chitinase (LOC101253788) in Solanum lycopersicum [A0A3Q7GMW3]

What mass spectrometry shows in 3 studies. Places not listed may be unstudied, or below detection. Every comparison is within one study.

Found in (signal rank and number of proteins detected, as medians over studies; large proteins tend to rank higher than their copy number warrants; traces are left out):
* leaf [rank 480 of 2100 (1 study)]

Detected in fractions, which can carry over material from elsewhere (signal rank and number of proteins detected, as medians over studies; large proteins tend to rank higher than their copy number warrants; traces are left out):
* phloem exudate [rank 38 of 1900 (1 study)]
* leaf, apoplast [rank 28 of 520 (1 study)]